## Ldh (L-lactate dehydrogenase) in Daphnia magna [C0L8R8]

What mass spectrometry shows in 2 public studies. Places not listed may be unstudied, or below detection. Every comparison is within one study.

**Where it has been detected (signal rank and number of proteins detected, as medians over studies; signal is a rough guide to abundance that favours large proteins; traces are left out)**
- gut; rank 1600 of 5000 (1 study)
- whole body; rank 1600 of 4400 (1 study)
- whole organism; rank 1300 of 2300 (1 study)